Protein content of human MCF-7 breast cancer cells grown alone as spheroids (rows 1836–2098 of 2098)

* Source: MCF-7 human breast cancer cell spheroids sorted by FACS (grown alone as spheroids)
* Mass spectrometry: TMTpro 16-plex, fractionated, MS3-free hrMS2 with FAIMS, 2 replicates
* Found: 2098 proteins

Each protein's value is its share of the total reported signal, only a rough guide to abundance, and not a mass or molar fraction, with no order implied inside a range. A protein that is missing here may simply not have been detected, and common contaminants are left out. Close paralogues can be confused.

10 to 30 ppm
symbol	protein name
AACS	Acetoacetyl-CoA synthetase
AARSD1	Alanyl-tRNA editing protein Aarsd1
ABHD14B	Putative protein-lysine deacylase ABHD14B
ACOT8	Acyl-coenzyme A thioesterase 8
ACSS1	Acetyl-coenzyme A synthetase 2-like, mitochondrial
ADD1	Alpha-adducin
ADPGK	ADP-dependent glucokinase
AKAP8	A-kinase anchor protein 8
ANKHD1	Ankyrin repeat and KH domain-containing protein 1
AQR	RNA helicase aquarius
ARFGEF1	Brefeldin A-inhibited guanine nucleotide-exchange protein 1
ARFGEF3	Brefeldin A-inhibited guanine nucleotide-exchange protein 3
ARFRP1	ADP-ribosylation factor-related protein 1
ARHGAP35	Rho GTPase-activating protein 35
ARL6IP4	ADP-ribosylation factor-like protein 6-interacting protein 4
ARL8B	ADP-ribosylation factor-like protein 8B
ASH2L	Set1/Ash2 histone methyltransferase complex subunit ASH2
ATF7IP	Activating transcription factor 7-interacting protein 1
ATL3	Atlastin-3
ATP2B1	Plasma membrane calcium-transporting ATPase 1
ATP6V0A1	V-type proton ATPase 116 kDa subunit a 1
ATP6V1F	V-type proton ATPase subunit F
ATP6V1H	V-type proton ATPase subunit H
BAIAP2L1	BAR/IMD domain-containing adapter protein 2-like 1
BAX	Apoptosis regulator BAX
BCCIP	BRCA2 and CDKN1A-interacting protein
BIN1	Myc box-dependent-interacting protein 1
BOLA3	BolA-like protein 3
BTF3L4	Transcription factor BTF3 homolog 4
C1orf198	Uncharacterized protein C1orf198
C1orf50	Uncharacterized protein C1orf50
C8orf82	UPF0598 protein C8orf82
CASP8	Caspase-8
CCDC124	Coiled-coil domain-containing protein 124
CCDC50	Coiled-coil domain-containing protein 50
CD99L2	CD99 antigen-like protein 2
CDC34	Ubiquitin-conjugating enzyme E2 R1
CDC42BPA	Serine/threonine-protein kinase MRCK alpha
CDC42EP4	Cdc42 effector protein 4
CDC5L	Cell division cycle 5-like protein
CDC73	Parafibromin
CDCP1	CUB domain-containing protein 1
CEP41	Centrosomal protein of 41 kDa
CERT1	Ceramide transfer protein
CIAO1	Probable cytosolic iron-sulfur protein assembly protein CIAO1
CLIC6	Chloride intracellular channel protein 6
CLPB	Mitochondrial disaggregase
CLPP	ATP-dependent Clp protease proteolytic subunit, mitochondrial
CMC1	COX assembly mitochondrial protein homolog
CNPY3	Protein canopy homolog 3
COA7	Cytochrome c oxidase assembly factor 7
CRK	Adapter molecule crk
CRTAP	Cartilage-associated protein
CSTF2	Cleavage stimulation factor subunit 2
CYP27A1	Sterol 26-hydroxylase, mitochondrial
CYP51A1	Lanosterol 14-alpha demethylase
DAP3	Small ribosomal subunit protein mS29
DBR1	Lariat debranching enzyme
DDX27	Probable ATP-dependent RNA helicase DDX27
DERA	Deoxyribose-phosphate aldolase
DPH5	Diphthine methyl ester synthase
DPM1	Dolichol-phosphate mannosyltransferase subunit 1
DPP9	Dipeptidyl peptidase 9
DR1	Protein Dr1
DRG1	Developmentally-regulated GTP-binding protein 1
DST	Dystonin
DTD1	D-aminoacyl-tRNA deacylase 1
ECM1	Extracellular matrix protein 1
EEF1E1	Eukaryotic translation elongation factor 1 epsilon-1
EGFR	Epidermal growth factor receptor
EHMT2	Histone-lysine N-methyltransferase EHMT2
EIF4EBP1	Eukaryotic translation initiation factor 4E-binding protein 1
ELP1	Elongator complex protein 1
ELP2	Elongator complex protein 2
EMC1	ER membrane protein complex subunit 1
EMG1	Ribosomal RNA small subunit methyltransferase NEP1
EML2	Echinoderm microtubule-associated protein-like 2
EPB41L2	Band 4.1-like protein 2
EPHA2	Ephrin type-A receptor 2
EPN1	Epsin-1
EPS8L2	Epidermal growth factor receptor kinase substrate 8-like protein 2
ERLIN2	Erlin-2
ETHE1	Persulfide dioxygenase ETHE1, mitochondrial
EXOC5	Exocyst complex component 5
EXOSC8	Exosome complex component RRP43
FAM98B	Protein FAM98B
FHIP2A	FHF complex subunit HOOK interacting protein 2A
FNBP1L	Formin-binding protein 1-like
FUCA1	Tissue alpha-L-fucosidase
GEMIN5	Gem-associated protein 5
GEMIN6	Gem-associated protein 6
GLS	Glutaminase kidney isoform, mitochondrial
GLTP	Glycolipid transfer protein
GOLGB1	Golgin subfamily B member 1
GTF2H2	General transcription factor IIH subunit 2
GTF3C1	General transcription factor 3C polypeptide 1
HACD3	Very-long-chain (3R)-3-hydroxyacyl-CoA dehydratase 3
HDDC2	5'-deoxynucleotidase HDDC2
HDHD3	Haloacid dehalogenase-like hydrolase domain-containing protein 3
HECTD1	E3 ubiquitin-protein ligase HECTD1
HEXIM1	Protein HEXIM1
HIBCH	3-hydroxyisobutyryl-CoA hydrolase, mitochondrial
HIP1R	Huntingtin-interacting protein 1-related protein
HNRNPLL	Heterogeneous nuclear ribonucleoprotein L-like
HSPA13	Heat shock 70 kDa protein 13
INPP1	Inositol polyphosphate 1-phosphatase
INPP5K	Inositol polyphosphate 5-phosphatase K
INS-IGF2	Insulin, isoform 2
INTS1	Integrator complex subunit 1
ITGAV	Integrin alpha-V
ITM2B	Integral membrane protein 2B
ITSN1	Intersectin-1
KLC4	Kinesin light chain 4
KPNA6	Importin subunit alpha-7
LAMB2	Laminin subunit beta-2
LMAN2	Vesicular integral-membrane protein VIP36
LSM5	U6 snRNA-associated Sm-like protein LSm5
LYAR	Cell growth-regulating nucleolar protein
MAN2B1	Lysosomal alpha-mannosidase
MCM5	DNA replication licensing factor MCM5
MCMBP	Mini-chromosome maintenance complex-binding protein
METAP2	Methionine aminopeptidase 2
METTL3	N(6)-adenosine-methyltransferase catalytic subunit METTL3
MISP	Mitotic interactor and substrate of PLK1
MMTAG2	Multiple myeloma tumor-associated protein 2
MPHOSPH10	U3 small nucleolar ribonucleoprotein protein MPP10
MRPL39	Large ribosomal subunit protein mL39
MRPL4	Large ribosomal subunit protein uL4m
MRPL40	Large ribosomal subunit protein mL40
MRPL50	Large ribosomal subunit protein mL50
NCAPG	Condensin complex subunit 3
NCDN	Neurochondrin
NDUFS8	NADH dehydrogenase [ubiquinone] iron-sulfur protein 8, mitochondrial
NELFE	Negative elongation factor E
NEXN	Nexilin
NFATC2IP	NFATC2-interacting protein
NHLRC2	NHL repeat-containing protein 2
NIBAN1	Protein Niban 1
NIFK	MKI67 FHA domain-interacting nucleolar phosphoprotein
NOC4L	Nucleolar complex protein 4 homolog
NOSIP	Nitric oxide synthase-interacting protein
NPC1	NPC intracellular cholesterol transporter 1
NR2C2AP	Nuclear receptor 2C2-associated protein
NRP1	Neuropilin-1
NSUN2	RNA cytosine C(5)-methyltransferase NSUN2
NUDT2	Bis(5'-nucleosyl)-tetraphosphatase [asymmetrical]
NUP188	Nucleoporin NUP188
NUP43	Nucleoporin Nup43
OSBPL3	Oxysterol-binding protein-related protein 3
PACS1	Phosphofurin acidic cluster sorting protein 1
PDLIM7	PDZ and LIM domain protein 7
PEG10	Retrotransposon-derived protein PEG10
PGP	Glycerol-3-phosphate phosphatase
PNPT1	Polyribonucleotide nucleotidyltransferase 1, mitochondrial
POLR2A	DNA-directed RNA polymerase II subunit RPB1
POLR2I	DNA-directed RNA polymerase II subunit RPB9
POLR2J	DNA-directed RNA polymerase II subunit RPB11-a
POLR3C	DNA-directed RNA polymerase III subunit RPC3
PRKRA	Interferon-inducible double-stranded RNA-dependent protein kinase activator A
PROZ	Vitamin K-dependent protein Z
PSAT1	Phosphoserine aminotransferase
PSMB8	Proteasome subunit beta type-8
PSPH	Phosphoserine phosphatase
PTPRF	Receptor-type tyrosine-protein phosphatase F
PTRHD1	Putative peptidyl-tRNA hydrolase PTRHD1
PWP1	Periodic tryptophan protein 1 homolog
RAB5B	Ras-related protein Rab-5B
RABEP1	Rab GTPase-binding effector protein 1
RBCK1	RanBP-type and C3HC4-type zinc finger-containing protein 1
RBM4B	RNA-binding protein 4B
RIC8A	Chaperone Ric-8A
RNF213	E3 ubiquitin-protein ligase RNF213
RO60	RNA-binding protein RO60
RPAP3	RNA polymerase II-associated protein 3
RPN2	Dolichyl-diphosphooligosaccharide--protein glycosyltransferase subunit 2
RPP25	Ribonuclease P protein subunit p25
RSL1D1	Ribosomal L1 domain-containing protein 1
RSU1	Ras suppressor protein 1
SCAF4	SR-related and CTD-associated factor 4
SCAMP2	Secretory carrier-associated membrane protein 2
SCAMP3	Secretory carrier-associated membrane protein 3
SCYL2	SCY1-like protein 2
SEH1L	Nucleoporin SEH1
SELENOF	Selenoprotein F
SETDB1	Histone-lysine N-methyltransferase SETDB1
SGSH	N-sulphoglucosamine sulphohydrolase
SH3KBP1	SH3 domain-containing kinase-binding protein 1
SLC25A3	Solute carrier family 25 member 3
SLC2A1	Solute carrier family 2, facilitated glucose transporter member 1
SLC3A2	Amino acid transporter heavy chain SLC3A2
SMG9	Nonsense-mediated mRNA decay factor SMG9
SNAP29	Synaptosomal-associated protein 29
SOD2	Superoxide dismutase [Mn], mitochondrial
SPANXB1	Sperm protein associated with the nucleus on the X chromosome B1
SRP68	Signal recognition particle subunit SRP68
STAG2	Cohesin subunit SA-2
STAM	Signal transducing adapter molecule 1
STOM	Stomatin
SUDS3	Sin3 histone deacetylase corepressor complex component SDS3
SYTL4	Synaptotagmin-like protein 4
TACSTD2	Tumor-associated calcium signal transducer 2
TBC1D13	TBC1 domain family member 13
TBC1D9B	TBC1 domain family member 9B
TCEA1	Transcription elongation factor A protein 1
TERF2IP	Telomeric repeat-binding factor 2-interacting protein 1
THOC1	THO complex subunit 1
TLE1	Transducin-like enhancer protein 1
TM9SF4	Transmembrane 9 superfamily member 4
TMEM263	Transmembrane protein 263
TMF1	TATA element modulatory factor
TMT1A	Thiol S-methyltransferase TMT1A
TOP2A	DNA topoisomerase 2-alpha
TP53RK	EKC/KEOPS complex subunit TP53RK
TRIM26	Tripartite motif-containing protein 26
TRIM27	Zinc finger protein RFP
TRIP10	Cdc42-interacting protein 4
TRIP11	Thyroid receptor-interacting protein 11
TRMT10C	tRNA methyltransferase 10 homolog C
TRMT112	Multifunctional methyltransferase subunit TRM112-like protein
TSG101	Tumor susceptibility gene 101 protein
TUBG1	Tubulin gamma-1 chain
TWF2	Twinfilin-2
UBE2V2	Ubiquitin-conjugating enzyme E2 variant 2
UBE4A	Ubiquitin conjugation factor E4 A
UNC13D	Protein unc-13 homolog D
UROD	Uroporphyrinogen decarboxylase
VDAC3	Non-selective voltage-gated ion channel VDAC3
VPS25	Vacuolar protein-sorting-associated protein 25
WASL	Actin nucleation-promoting factor WASL
WDHD1	WD repeat and HMG-box DNA-binding protein 1
XPO7	Exportin-7
ZC3HAV1	Zinc finger CCCH-type antiviral protein 1
ZNF207	BUB3-interacting and GLEBS motif-containing protein ZNF207
ZNF777	Zinc finger protein 777

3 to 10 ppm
symbol	name
ATP2A2	Sarcoplasmic/endoplasmic reticulum calcium ATPase 2
CAVIN2	Caveolae-associated protein 2
CKAP4	Cytoskeleton-associated protein 4
CWC15	Spliceosome-associated protein CWC15 homolog
DSG2	Desmoglein-2
DUSP4	Dual specificity protein phosphatase 4
EIPR1	EARP and GARP complex-interacting protein 1
FYCO1	FYVE and coiled-coil domain-containing protein 1
GBP2	Guanylate-binding protein 2
GNPAT	Dihydroxyacetone phosphate acyltransferase
GSDMD	Gasdermin-D
ITGB5	Integrin beta-5
LAMA5	Laminin subunit alpha-5
MRPL13	Large ribosomal subunit protein uL13m
MRPS12	Small ribosomal subunit protein uS12m
MRPS17	Small ribosomal subunit protein uS17m
NHERF2	Na(+)/H(+) exchange regulatory cofactor NHE-RF2
PKN2	Serine/threonine-protein kinase N2
PRXL2A	Peroxiredoxin-like 2A
PWP2	Periodic tryptophan protein 2 homolog
REXO2	Oligoribonuclease, mitochondrial
SLAIN2	SLAIN motif-containing protein 2
STAT6	Signal transducer and activator of transcription 6
TMEM106B	Transmembrane protein 106B
TNS4	Tensin-4
TOM1L2	TOM1-like protein 2
UQCRH	Cytochrome b-c1 complex subunit 6, mitochondrial
UTP14A	U3 small nucleolar RNA-associated protein 14 homolog A
ZPR1	Zinc finger protein ZPR1